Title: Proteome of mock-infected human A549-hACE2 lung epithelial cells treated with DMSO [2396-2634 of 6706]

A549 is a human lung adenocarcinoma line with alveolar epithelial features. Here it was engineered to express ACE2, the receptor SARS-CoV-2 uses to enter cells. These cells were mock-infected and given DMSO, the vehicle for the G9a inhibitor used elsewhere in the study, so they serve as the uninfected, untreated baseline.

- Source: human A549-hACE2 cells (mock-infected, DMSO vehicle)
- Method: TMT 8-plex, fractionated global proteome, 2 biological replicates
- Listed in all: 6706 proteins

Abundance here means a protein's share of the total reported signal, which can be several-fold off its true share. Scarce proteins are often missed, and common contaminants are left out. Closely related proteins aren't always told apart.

- SRPK2 – SRSF protein kinase 2: 110 ppm
- ARHGEF10 – Rho guanine nucleotide exchange factor 10: 110 ppm
- SEC61A1 – Protein transport protein Sec61 subunit alpha isoform 1: 110 ppm
- METTL13 – eEF1A lysine and N-terminal methyltransferase: 110 ppm
- DIAPH2 – Protein diaphanous homolog 2: 110 ppm
- WASH3P/WASH2P/WASHC1/… – Putative WAS protein family homolog 3: 110 ppm
- ERGIC3 – Endoplasmic reticulum-Golgi intermediate compartment protein 3: 110 ppm
- HMGB2 – High mobility group protein B2: 110 ppm
- QSOX2 – Sulfhydryl oxidase 2: 110 ppm
- PUS1 – Pseudouridylate synthase 1 homolog: 100 ppm
- FAM98A – Protein FAM98A: 100 ppm
- TMED9 – Transmembrane emp24 domain-containing protein 9: 100 ppm
- TMSB10 – Thymosin beta-10: 100 ppm
- CYP51A1 – Lanosterol 14-alpha demethylase: 100 ppm
- PIK3C3 – Phosphatidylinositol 3-kinase catalytic subunit type 3: 100 ppm
- AKAP1 – A-kinase anchor protein 1, mitochondrial: 100 ppm
- TM9SF4 – Transmembrane 9 superfamily member 4: 100 ppm
- CCDC124 – Coiled-coil domain-containing protein 124: 100 ppm
- UPP1 – Uridine phosphorylase 1: 100 ppm
- EXOSC3 – Exosome complex component RRP40: 100 ppm
- NBAS – NBAS subunit of NRZ tethering complex: 100 ppm
- NAPG – Gamma-soluble NSF attachment protein: 100 ppm
- GOLM1 – Golgi membrane protein 1: 100 ppm
- MAPKAPK2 – MAP kinase-activated protein kinase 2: 100 ppm
- ELMOD2 – ELMO domain-containing protein 2: 100 ppm
- PPP1R14B – Protein phosphatase 1 regulatory subunit 14B: 100 ppm
- WDR5 – WD repeat-containing protein 5: 100 ppm
- EMC2 – ER membrane protein complex subunit 2: 100 ppm
- ATP6V0A1 – V-type proton ATPase 116 kDa subunit a 1: 100 ppm
- FASTKD5 – FAST kinase domain-containing protein 5, mitochondrial: 100 ppm
- FLYWCH2 – FLYWCH family member 2: 100 ppm
- BPNT2 – Golgi-resident adenosine 3',5'-bisphosphate 3'-phosphatase: 100 ppm
- GINS3 – DNA replication complex GINS protein PSF3: 100 ppm
- FERMT1 – Fermitin family homolog 1: 100 ppm
- PIN1 – Peptidyl-prolyl cis-trans isomerase NIMA-interacting 1: 100 ppm
- RBM3 – RNA-binding protein 3: 100 ppm
- HRAS – GTPase HRas: 100 ppm
- AAAS – Aladin: 100 ppm
- NOP16 – Nucleolar protein 16: 100 ppm
- SPART – Spartin: 100 ppm
- REXO2 – Oligoribonuclease, mitochondrial: 100 ppm
- DPF2 – Zinc finger protein ubi-d4: 100 ppm
- SEC24B – Protein transport protein Sec24B: 100 ppm
- SLC25A22 – Mitochondrial glutamate carrier 1: 100 ppm
- HEATR5B – HEAT repeat-containing protein 5B: 100 ppm
- CNOT10 – CCR4-NOT transcription complex subunit 10: 100 ppm
- PIGT – GPI-anchor transamidase component PIGT: 100 ppm
- NTPCR – Cancer-related nucleoside-triphosphatase: 100 ppm
- SCYL2 – SCY1-like protein 2: 100 ppm
- NUP58 – Nucleoporin p58/p45: 100 ppm
- BAG3 – BAG family molecular chaperone regulator 3: 100 ppm
- XIAP – E3 ubiquitin-protein ligase XIAP: 100 ppm
- AATF – Protein AATF: 100 ppm
- NTS – Neurotensin/neuromedin N: 100 ppm
- DNAJC1 – DnaJ homolog subfamily C member 1: 100 ppm
- ARFGAP1 – ADP-ribosylation factor GTPase-activating protein 1: 100 ppm
- UBE3A – Ubiquitin-protein ligase E3A: 100 ppm
- SUGP1 – SURP and G-patch domain-containing protein 1: 100 ppm
- PRXL2A – Peroxiredoxin-like 2A: 100 ppm
- IKBKB – Inhibitor of nuclear factor kappa-B kinase subunit beta: 100 ppm
- RALGAPB – Ral GTPase-activating protein subunit beta: 100 ppm
- RPS15 – Small ribosomal subunit protein uS19: 100 ppm
- GRPEL1 – GrpE protein homolog 1, mitochondrial: 100 ppm
- ZMYM4 – Zinc finger MYM-type protein 4: 100 ppm
- CIAO1 – Probable cytosolic iron-sulfur protein assembly protein CIAO1: 100 ppm
- CARS2 – Probable cysteine--tRNA ligase, mitochondrial: 100 ppm
- NMD3 – 60S ribosomal export protein NMD3: 100 ppm
- NDUFB9 – NADH dehydrogenase [ubiquinone] 1 beta subcomplex subunit 9: 100 ppm
- CENPV – Centromere protein V: 100 ppm
- MAP2K4 – Dual specificity mitogen-activated protein kinase kinase 4: 100 ppm
- CHMP2A – Charged multivesicular body protein 2a: 100 ppm
- POLD3 – DNA polymerase delta subunit 3: 100 ppm
- SRSF10 – Serine/arginine-rich splicing factor 10: 100 ppm
- DNMBP – Dynamin-binding protein: 100 ppm
- SPCS2 – Signal peptidase complex subunit 2: 100 ppm
- EMG1 – Ribosomal RNA small subunit methyltransferase NEP1: 100 ppm
- CHD3 – Chromodomain-helicase-DNA-binding protein 3: 100 ppm
- NVL – Nuclear valosin-containing protein-like: 100 ppm
- SARG – Specifically androgen-regulated gene protein: 100 ppm
- NFS1 – Cysteine desulfurase: 100 ppm
- CCDC93 – Coiled-coil domain-containing protein 93: 100 ppm
- MPDZ – Multiple PDZ domain protein: 100 ppm
- UTP4 – U3 small nucleolar RNA-associated protein 4 homolog: 100 ppm
- HMGN1 – Non-histone chromosomal protein HMG-14: 100 ppm
- NDUFS5 – NADH dehydrogenase [ubiquinone] iron-sulfur protein 5: 100 ppm
- LYPLA2 – Acyl-protein thioesterase 2: 100 ppm
- EEFSEC – Selenocysteine-specific elongation factor: 100 ppm
- OSBPL9 – Oxysterol-binding protein-related protein 9: 100 ppm
- TMEM43 – Transmembrane protein 43: 100 ppm
- ABHD12 – Lysophosphatidylserine lipase ABHD12: 100 ppm
- TMTC3 – Protein O-mannosyl-transferase TMTC3: 100 ppm
- NUP37 – Nucleoporin Nup37: 100 ppm
- MRPS26 – Small ribosomal subunit protein mS26: 100 ppm
- PCCB – Propionyl-CoA carboxylase beta chain, mitochondrial: 100 ppm
- SERPINB8 – Serpin B8: 100 ppm
- MLKL – Mixed lineage kinase domain-like protein: 100 ppm
- TCP11L1 – T-complex protein 11-like protein 1: 100 ppm
- NPC1 – NPC intracellular cholesterol transporter 1: 100 ppm
- NDRG3 – Protein NDRG3: 100 ppm
- RPL7L1 – Ribosomal protein uL30-like: 100 ppm
- DICER1 – Endoribonuclease Dicer: 100 ppm
- BNIP1 – Vesicle transport protein SEC20: 100 ppm
- TJP3 – Tight junction protein ZO-3: 100 ppm
- ACY1 – Aminoacylase-1: 100 ppm
- SH3GLB1 – Endophilin-B1: 100 ppm
- SULT1A1/SULT1A2 – Sulfotransferase 1A1: 100 ppm
- NUBP2 – Cytosolic Fe-S cluster assembly factor NUBP2: 100 ppm
- MYCBP – c-Myc-binding protein: 100 ppm
- MICU2 – Calcium uptake protein 2, mitochondrial: 100 ppm
- OCIAD2 – OCIA domain-containing protein 2: 99 ppm
- NBEA – Neurobeachin: 99 ppm
- SNRPB2 – U2 small nuclear ribonucleoprotein B'': 99 ppm
- CDK6 – Cyclin-dependent kinase 6: 99 ppm
- SPINT2 – Kunitz-type protease inhibitor 2: 99 ppm
- OSBPL8 – Oxysterol-binding protein-related protein 8: 99 ppm
- PDCD10 – Programmed cell death protein 10: 99 ppm
- RBBP5 – Retinoblastoma-binding protein 5: 99 ppm
- CNOT9 – CCR4-NOT transcription complex subunit 9: 99 ppm
- BRD8 – Bromodomain-containing protein 8: 99 ppm
- VPS53 – Vacuolar protein sorting-associated protein 53 homolog: 99 ppm
- PROCR – Endothelial protein C receptor: 99 ppm
- APPL1 – DCC-interacting protein 13-alpha: 99 ppm
- QDPR – Dihydropteridine reductase: 99 ppm
- PTPN2 – Tyrosine-protein phosphatase non-receptor type 2: 99 ppm
- RBMS2 – RNA-binding motif, single-stranded-interacting protein 2: 99 ppm
- TIMM13 – Mitochondrial import inner membrane translocase subunit Tim13: 99 ppm
- CTPS2 – CTP synthase 2: 99 ppm
- CLIP2 – CAP-Gly domain-containing linker protein 2: 99 ppm
- LDLR – Low-density lipoprotein receptor: 99 ppm
- RPL22 – Large ribosomal subunit protein eL22: 99 ppm
- H1-0 – Histone H1.0: 99 ppm
- CFAP20 – Cilia- and flagella-associated protein 20: 98 ppm
- NRCAM – Neuronal cell adhesion molecule: 98 ppm
- ALDH6A1 – Methylmalonate-semialdehyde/malonate-semialdehyde dehydrogenase [acylating], mitochondrial: 98 ppm
- MTCH1 – Mitochondrial carrier homolog 1: 98 ppm
- MT2A/MT1G – Metallothionein-2: 98 ppm
- IQGAP2 – Ras GTPase-activating-like protein IQGAP2: 98 ppm
- SHC1 – SHC-transforming protein 1: 98 ppm
- DLG1 – Disks large homolog 1: 98 ppm
- M6PR – Cation-dependent mannose-6-phosphate receptor: 98 ppm
- BCAS2 – Pre-mRNA-splicing factor SPF27: 98 ppm
- HERC2 – E3 ubiquitin-protein ligase HERC2: 98 ppm
- TMT1B – Thiol S-methyltransferase TMT1B: 98 ppm
- TRIM33 – E3 ubiquitin-protein ligase TRIM33: 98 ppm
- GFPT2 – Glutamine--fructose-6-phosphate aminotransferase [isomerizing] 2: 98 ppm
- ANTXR1 – Anthrax toxin receptor 1: 98 ppm
- ACYP1 – Acylphosphatase-1: 98 ppm
- TELO2 – Telomere length regulation protein TEL2 homolog: 98 ppm
- EIF2B4 – Translation initiation factor eIF2B subunit delta: 98 ppm
- THSD7A – Thrombospondin type-1 domain-containing protein 7A: 98 ppm
- NENF – Neudesin: 98 ppm
- WASF2 – Actin-binding protein WASF2: 98 ppm
- EPN1 – Epsin-1: 98 ppm
- IRS2 – Insulin receptor substrate 2: 97 ppm
- GLRX – Glutaredoxin-1: 97 ppm
- APLP2 – Amyloid beta precursor like protein 2: 97 ppm
- CRIM1 – Cysteine-rich motor neuron 1 protein: 97 ppm
- ARRB1 – Beta-arrestin-1: 97 ppm
- XRN1 – 5'-3' exoribonuclease 1: 97 ppm
- GIPC1 – PDZ domain-containing protein GIPC1: 97 ppm
- GLYR1 – Cytokine-like nuclear factor N-PAC: 97 ppm
- ZNF185 – Zinc finger protein 185: 97 ppm
- VPS28 – Vacuolar protein sorting-associated protein 28 homolog: 97 ppm
- MRPL38 – Large ribosomal subunit protein mL38: 97 ppm
- SLC33A1 – Acetyl-coenzyme A transporter 1: 97 ppm
- COX5B – Cytochrome c oxidase subunit 5B, mitochondrial: 97 ppm
- PABPN1 – Polyadenylate-binding protein 2: 97 ppm
- ORC2 – Origin recognition complex subunit 2: 97 ppm
- RNASEH2A – Ribonuclease H2 subunit A: 97 ppm
- NDUFAF2 – NADH dehydrogenase [ubiquinone] 1 alpha subcomplex assembly factor 2: 97 ppm
- PHKB – Phosphorylase b kinase regulatory subunit beta: 97 ppm
- MAD1L1 – Mitotic spindle assembly checkpoint protein MAD1: 97 ppm
- FTH1 – Ferritin heavy chain: 96 ppm
- SAMD4B – Protein Smaug homolog 2: 96 ppm
- CRAT – Carnitine O-acetyltransferase: 96 ppm
- QKI – KH domain-containing RNA-binding protein QKI: 96 ppm
- CDKN2AIP – CDKN2A-interacting protein: 96 ppm
- GNL3L – Guanine nucleotide-binding protein-like 3-like protein: 96 ppm
- STX5 – Syntaxin-5: 96 ppm
- GCNT3 – Beta-1,3-galactosyl-O-glycosyl-glycoprotein beta-1,6-N-acetylglucosaminyltransferase 3: 96 ppm
- DOCK1 – Dedicator of cytokinesis protein 1: 96 ppm
- CD46 – Membrane cofactor protein: 96 ppm
- PIGS – GPI-anchor transamidase component PIGS: 96 ppm
- DCAF1 – DDB1- and CUL4-associated factor 1: 96 ppm
- ANP32B – Acidic leucine-rich nuclear phosphoprotein 32 family member B: 96 ppm
- STAM – Signal transducing adapter molecule 1: 96 ppm
- PDCD4 – Programmed cell death protein 4: 96 ppm
- SEC11A – Signal peptidase complex catalytic subunit SEC11A: 96 ppm
- GTF2B – Transcription initiation factor IIB: 95 ppm
- SMC5 – Structural maintenance of chromosomes protein 5: 95 ppm
- ARHGAP12 – Rho GTPase-activating protein 12: 95 ppm
- TBC1D23 – TBC1 domain family member 23: 95 ppm
- SLC12A7 – Solute carrier family 12 member 7: 95 ppm
- SMARCD1 – SWI/SNF-related matrix-associated actin-dependent regulator of chromatin subfamily D member 1: 95 ppm
- TSG101 – Tumor susceptibility gene 101 protein: 95 ppm
- TMX2 – Thioredoxin-related transmembrane protein 2: 95 ppm
- SYPL1 – Synaptophysin-like protein 1: 95 ppm
- ATE1 – Arginyl-tRNA--protein transferase 1: 95 ppm
- AKAP8L – A-kinase anchor protein 8-like: 95 ppm
- DNAJC11 – DnaJ homolog subfamily C member 11: 95 ppm
- RBCK1 – RanBP-type and C3HC4-type zinc finger-containing protein 1: 95 ppm
- VPS33B – Vacuolar protein sorting-associated protein 33B: 95 ppm
- MRPS30 – Large ribosomal subunit protein mL65: 95 ppm
- NELFE – Negative elongation factor E: 95 ppm
- NSMCE3 – Non-structural maintenance of chromosomes element 3 homolog: 95 ppm
- INTS3 – Integrator complex subunit 3: 95 ppm
- MYDGF – Myeloid-derived growth factor: 95 ppm
- PPIL4 – Peptidyl-prolyl cis-trans isomerase-like 4: 94 ppm
- FLRT3 – Leucine-rich repeat transmembrane protein FLRT3: 94 ppm
- PCBD1 – Pterin-4-alpha-carbinolamine dehydratase: 94 ppm
- MORF4L1 – Mortality factor 4-like protein 1: 94 ppm
- UBL5 – Ubiquitin-like protein 5: 94 ppm
- TIPRL – TIP41-like protein: 94 ppm
- ACP2 – Lysosomal acid phosphatase: 94 ppm
- GNAI3 – Guanine nucleotide-binding protein G(i) subunit alpha-3: 94 ppm
- SEPHS1 – Selenide, water dikinase 1: 94 ppm
- DHRS4 – Dehydrogenase/reductase SDR family member 4: 94 ppm
- FBXO22 – F-box only protein 22: 94 ppm
- TIMM23/TIMM23B – Mitochondrial import inner membrane translocase subunit Tim23: 94 ppm
- APIP – Methylthioribulose-1-phosphate dehydratase: 94 ppm
- HEBP1 – Heme-binding protein 1: 94 ppm
- IBTK – Inhibitor of Bruton tyrosine kinase: 94 ppm
- EPHB2 – Ephrin type-B receptor 2: 94 ppm
- VLDLR – Very low-density lipoprotein receptor: 94 ppm
- ZC3HC1 – Zinc finger C3HC-type protein 1: 93 ppm
- RFC3 – Replication factor C subunit 3: 93 ppm
- CDC42BPA – Serine/threonine-protein kinase MRCK alpha: 93 ppm
- WDR55 – WD repeat-containing protein 55: 93 ppm
- SNX9 – Sorting nexin-9: 93 ppm
- ZC3H4 – Zinc finger CCCH domain-containing protein 4: 93 ppm
- HDAC6 – Protein deacetylase HDAC6: 93 ppm
- TUBG1/TUBG2 – Tubulin gamma-1 chain: 93 ppm
- GPAA1 – GPI-anchor transamidase component GPAA1: 93 ppm
- FAH – Fumarylacetoacetase: 93 ppm
- COG4 – Conserved oligomeric Golgi complex subunit 4: 93 ppm
- PCYT2 – Ethanolamine-phosphate cytidylyltransferase: 93 ppm
- TAOK3 – Serine/threonine-protein kinase TAO3: 93 ppm
- EXOSC6 – Exosome complex component MTR3: 93 ppm
- RNF14 – E3 ubiquitin-protein ligase RNF14: 93 ppm